# Secoisolariciresinol

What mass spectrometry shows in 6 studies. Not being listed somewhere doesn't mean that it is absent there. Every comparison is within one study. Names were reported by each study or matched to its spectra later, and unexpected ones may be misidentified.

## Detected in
- plant tissue (Bletilla striata)  1 study
- several tissues (Callistemon rigidus)  1 study
- plant tissue (Clematis chinensis)  1 study
- plant tissue (Coptis chinensis)  1 study
- plant tissue (Cycas revoluta)  1 study
- carrot juice (Daucus carota)  1 study
- plant extract (Euphorbiaceae)  1 study
- plant tissue (Ginkgo biloba)  1 study
- feces (Homo sapiens)  1 study
- intestinal lumen (Homo sapiens)  1 study
- stool (Homo sapiens)  1 study
- plant tissue (Laurus nobilis)  1 study
- plant tissue (Manihot esculenta)  1 study
- plant tissue (Ormosia hosiei)  1 study
- plant tissue (Persicaria chinensis)  1 study
- fruit (Phoenix dactylifera)  1 study
- plant tissue (Platycodon grandiflorus)  1 study
- plant tissue (Rostellularia procumbens)  1 study
- mixed tissues (Syzygium hancei)  1 study
- plant tissue (Tamarindus indica)  1 study
- mixed tissues (Taxus wallichiana)  1 study